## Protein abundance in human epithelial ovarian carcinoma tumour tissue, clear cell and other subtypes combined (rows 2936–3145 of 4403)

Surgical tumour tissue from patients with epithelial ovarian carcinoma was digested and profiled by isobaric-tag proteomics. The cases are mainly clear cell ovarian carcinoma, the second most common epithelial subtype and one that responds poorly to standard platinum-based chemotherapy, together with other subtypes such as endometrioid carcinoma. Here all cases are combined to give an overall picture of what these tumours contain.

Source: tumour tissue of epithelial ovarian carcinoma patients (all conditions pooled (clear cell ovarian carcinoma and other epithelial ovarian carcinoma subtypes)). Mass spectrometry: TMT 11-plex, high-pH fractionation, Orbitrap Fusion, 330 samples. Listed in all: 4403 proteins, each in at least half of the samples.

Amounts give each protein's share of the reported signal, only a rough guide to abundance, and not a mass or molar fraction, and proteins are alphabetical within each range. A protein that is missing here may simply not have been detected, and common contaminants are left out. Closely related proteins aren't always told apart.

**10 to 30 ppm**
- AAMDC Mth938 domain-containing protein
- ABCF2 ATP-binding cassette sub-family F member 2
- ABRAXAS2 BRISC complex subunit Abraxas 2
- ACSM3 Acyl-coenzyme A synthetase ACSM3, mitochondrial
- ACSS1 Acetyl-coenzyme A synthetase 2-like, mitochondrial
- ADAM9 Disintegrin and metalloproteinase domain-containing protein 9
- ADIRF Adipogenesis regulatory factor
- AKAP13 A-kinase anchor protein 13
- AKAP9 A-kinase anchor protein 9
- ALG2 Alpha-1,3/1,6-mannosyltransferase ALG2
- ALOX5 Polyunsaturated fatty acid 5-lipoxygenase
- ARG1 Arginase-1
- ARHGAP4 Rho GTPase-activating protein 4
- ATG3 Ubiquitin-like-conjugating enzyme ATG3
- BAG2 BAG family molecular chaperone regulator 2
- BCS1L Mitochondrial chaperone BCS1
- BIRC6 Dual E2 ubiquitin-conjugating enzyme/E3 ubiquitin-protein ligase BIRC6
- BPNT2 Golgi-resident adenosine 3',5'-bisphosphate 3'-phosphatase
- BRD3 Bromodomain-containing protein 3
- BRIX1 Ribosome biogenesis protein BRX1 homolog
- CARS2 Probable cysteine--tRNA ligase, mitochondrial
- CASP6 Caspase-6
- CAVIN2 Caveolae-associated protein 2
- CCDC9 Coiled-coil domain-containing protein 9
- CDH6 Cadherin-6
- CENPV Centromere protein V
- CES1 Liver carboxylesterase 1
- CFDP1 Craniofacial development protein 1
- CGGBP1 CGG triplet repeat-binding protein 1
- CHI3L1 Chitinase-3-like protein 1
- CHLSN Protein cholesin
- CHMP3 Charged multivesicular body protein 3
- CIAO1 Probable cytosolic iron-sulfur protein assembly protein CIAO1
- CLASP2 CLIP-associating protein 2
- CLEC11A C-type lectin domain family 11 member A
- CLNS1A Methylosome subunit pICln
- CLPP ATP-dependent Clp protease proteolytic subunit, mitochondrial
- COG6 Conserved oligomeric Golgi complex subunit 6
- COL11A1 Collagen alpha-1(XI) chain
- COPS7A COP9 signalosome complex subunit 7a
- COX7A2 Cytochrome c oxidase subunit 7A2, mitochondrial
- CSPG4 Chondroitin sulfate proteoglycan 4
- CTR9 RNA polymerase-associated protein CTR9 homolog
- DENND4C DENN domain-containing protein 4C
- DNAJB6 DnaJ homolog subfamily B member 6
- DPF2 Zinc finger protein ubi-d4
- EFL1 Elongation factor-like GTPase 1
- EIF1 Eukaryotic translation initiation factor 1
- EIPR1 EARP and GARP complex-interacting protein 1
- ENSA Alpha-endosulfine
- ENTPD1 Ectonucleoside triphosphate diphosphohydrolase 1
- ENY2 Transcription and mRNA export factor ENY2
- EXOSC6 Exosome complex component MTR3
- FABP4 Fatty acid-binding protein, adipocyte
- FDX1 Adrenodoxin, mitochondrial
- FMNL2 Formin-like protein 2
- GALNT1 Polypeptide N-acetylgalactosaminyltransferase 1
- GATAD2A Transcriptional repressor p66-alpha
- GATAD2B Transcriptional repressor p66-beta
- GNL2 Nucleolar GTP-binding protein 2
- GOLGA4 Golgin subfamily A member 4
- GPHN Gephyrin
- GRB7 Growth factor receptor-bound protein 7
- GTF2F2 General transcription factor IIF subunit 2
- GTF3C3 General transcription factor 3C polypeptide 3
- GTF3C5 General transcription factor 3C polypeptide 5
- GUK1 Guanylate kinase
- HID1 Protein HID1
- HLA-DPA1 HLA class II histocompatibility antigen, DP alpha 1 chain
- HMGA2 High mobility group protein HMGI-C
- HOOK3 Protein Hook homolog 3
- HSD17B11 Estradiol 17-beta-dehydrogenase 11
- HTATIP2 Protein HTATIP2
- IGHV3-49 Immunoglobulin heavy variable 3-49
- IGLV3-27 Immunoglobulin lambda variable 3-27
- IGLV4-69 Immunoglobulin lambda variable 4-69
- INPPL1 Phosphatidylinositol 3,4,5-trisphosphate 5-phosphatase 2
- IRGQ Immunity-related GTPase family Q protein
- ISLR Immunoglobulin superfamily containing leucine-rich repeat protein
- ITPA Inosine triphosphate pyrophosphatase
- JAGN1 Protein jagunal homolog 1
- KGD4 Alpha-ketoglutarate dehydrogenase component 4
- KIT Mast/stem cell growth factor receptor Kit
- KYAT3 Kynurenine--oxoglutarate transaminase 3
- LRATD2 Protein LRATD2
- LRRC40 Leucine-rich repeat-containing protein 40
- LYN Tyrosine-protein kinase Lyn
- LZIC Protein LZIC
- MBD2 Methyl-CpG-binding domain protein 2
- MBNL1 Muscleblind-like protein 1
- METTL3 N(6)-adenosine-methyltransferase catalytic subunit METTL3
- MFAP1 Microfibrillar-associated protein 1
- MIPEP Mitochondrial intermediate peptidase
- MON2 Protein MON2 homolog
- MPG DNA-3-methyladenine glycosylase
- MRPL16 Large ribosomal subunit protein uL16m
- MRPL20 Large ribosomal subunit protein bL20m
- MRPL38 Large ribosomal subunit protein mL38
- MRPL58 Large ribosomal subunit protein mL62
- MRPS31 Small ribosomal subunit protein mS31
- MTX1 Metaxin-1
- MTX2 Metaxin-2
- MYO9B Unconventional myosin-IXb
- NAA25 N-alpha-acetyltransferase 25, NatB auxiliary subunit
- NAGLU Alpha-N-acetylglucosaminidase
- NARS2 Asparaginyl-tRNA synthetase
- NBAS NBAS subunit of NRZ tethering complex
- NCF2 Neutrophil cytosol factor 2
- NDRG3 Protein NDRG3
- NDUFB6 NADH dehydrogenase [ubiquinone] 1 beta subcomplex subunit 6
- NEK7 Serine/threonine-protein kinase Nek7
- NFIC Nuclear factor 1 C-type
- NIP7 60S ribosome subunit biogenesis protein NIP7 homolog
- NOL7 U3 small nucleolar RNA-associated protein NOL7
- NQO1 NAD(P)H dehydrogenase [quinone] 1
- NRAS GTPase NRas
- NRDC Nardilysin
- NRP1 Neuropilin-1
- NUBP1 Cytosolic Fe-S cluster assembly factor NUBP1
- NUBP2 Cytosolic Fe-S cluster assembly factor NUBP2
- NUMB Protein numb homolog
- NUP37 Nucleoporin Nup37
- OPTN Optineurin
- PAAF1 Proteasomal ATPase-associated factor 1
- PACSIN3 Protein kinase C and casein kinase substrate in neurons protein 3
- PAIP1 Polyadenylate-binding protein-interacting protein 1
- PALS2 Protein PALS2
- PAWR PRKC apoptosis WT1 regulator protein
- PFDN1 Prefoldin subunit 1
- PHYH Phytanoyl-CoA dioxygenase, peroxisomal
- PHYHD1 Phytanoyl-CoA dioxygenase domain-containing protein 1
- PLEK Pleckstrin
- POLDIP2 Polymerase delta-interacting protein 2
- PPOX Protoporphyrinogen oxidase
- PPP1CC Serine/threonine-protein phosphatase PP1-gamma catalytic subunit
- PPP1R14A Protein phosphatase 1 regulatory subunit 14A
- PPP1R8 Nuclear inhibitor of protein phosphatase 1
- PPWD1 Peptidylprolyl isomerase domain and WD repeat-containing protein 1
- PRPSAP1 Phosphoribosyl pyrophosphate synthase-associated protein 1
- PRRC2A Protein PRRC2A
- PTP4A2 Protein tyrosine phosphatase type IVA 2
- RAB23 Ras-related protein Rab-23
- RABAC1 Prenylated Rab acceptor protein 1
- RABEP1 Rab GTPase-binding effector protein 1
- RABL6 Rab-like protein 6
- RANBP3 Ran-binding protein 3
- RAP1A Ras-related protein Rap-1A
- RAP1GDS1 Rap1 GTPase-GDP dissociation stimulator 1
- RBM15 RNA-binding protein 15
- RBM26 RNA-binding protein 26
- RBM34 RNA-binding protein 34
- RDH13 Retinol dehydrogenase 13
- RFTN1 Raftlin
- RHOB Rho-related GTP-binding protein RhoB
- RNF114 E3 ubiquitin-protein ligase RNF114
- ROCK1 Rho-associated protein kinase 1
- RPE Ribulose-phosphate 3-epimerase
- RPIA Ribose-5-phosphate isomerase
- RPRD2 Regulation of nuclear pre-mRNA domain-containing protein 2
- RTKN Rhotekin
- SAP30BP SAP30-binding protein
- SCAMP1 Secretory carrier-associated membrane protein 1
- SCYL2 SCY1-like protein 2
- SDF4 45 kDa calcium-binding protein
- SDSL Serine dehydratase-like
- SERPINE2 Glia-derived nexin
- SKIC8 Superkiller complex protein 8
- SLC12A2 Solute carrier family 12 member 2
- SLC27A3 Long-chain fatty acid transport protein 3
- SLC2A3 Solute carrier family 2, facilitated glucose transporter member 3
- SLC39A11 Zinc transporter ZIP11
- SLC44A1 Choline transporter-like protein 1
- SMARCD3 SWI/SNF-related matrix-associated actin-dependent regulator of chromatin subfamily D member 3
- SMPD4 Sphingomyelin phosphodiesterase 4
- SNAP29 Synaptosomal-associated protein 29
- SNRPG Small nuclear ribonucleoprotein G
- SNX12 Sorting nexin-12
- SORL1 Sortilin-related receptor
- ST14 Suppressor of tumorigenicity 14 protein
- STRBP Spermatid perinuclear RNA-binding protein
- TAPBPL Tapasin-related protein
- TBC1D23 TBC1 domain family member 23
- TBCE Tubulin-specific chaperone E
- THNSL1 Threonine synthase-like 1
- TIA1 Cytotoxic granule associated RNA binding protein TIA1
- TIMM13 Mitochondrial import inner membrane translocase subunit Tim13
- TMBIM6 Bax inhibitor 1
- TMC4 Voltage-gated chloride channel TMC4
- TMEM11 Transmembrane protein 11, mitochondrial
- TMT1B Thiol S-methyltransferase TMT1B
- TOLLIP Toll-interacting protein
- TPMT Thiopurine S-methyltransferase
- TRRAP Transformation/transcription domain-associated protein
- TTC38 Tetratricopeptide repeat protein 38
- UBE2D3 Ubiquitin-conjugating enzyme E2 D3
- UBE2Z Ubiquitin-conjugating enzyme E2 Z
- UBE4A Ubiquitin conjugation factor E4 A
- UFSP2 Ufm1-specific protease 2
- UPP1 Uridine phosphorylase 1
- VAC14 Protein VAC14 homolog
- VPS25 Vacuolar protein-sorting-associated protein 25
- VPS33B Vacuolar protein sorting-associated protein 33B
- VTA1 Vacuolar protein sorting-associated protein VTA1 homolog
- VWA8 von Willebrand factor A domain-containing protein 8
- WARS2 Tryptophan--tRNA ligase, mitochondrial
- WASH2P WAS protein family homolog 2
- WASHC4 WASH complex subunit 4
- WDR12 Ribosome biogenesis protein WDR12
- YAP1 Transcriptional coactivator YAP1
- ZNF326 DBIRD complex subunit ZNF326